## SM 18:2;O2/24:2

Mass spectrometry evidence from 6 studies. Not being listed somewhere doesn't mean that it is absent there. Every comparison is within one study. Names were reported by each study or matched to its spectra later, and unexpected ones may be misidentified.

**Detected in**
blood plasma (Homo sapiens)  3 studies
blood plasma (Mus musculus)  2 studies
mPDAC1 cells (Mus musculus)  1 study
pancreatic cancer cells (Mus musculus)  1 study

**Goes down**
db/db diabetic vs db/m control, both at night (ZT17) — EDTA blood plasma of 10-month-old male db/db mice vs EDTA blood plasma of 10-month-old male db/m mice — 2.5-fold (n=3)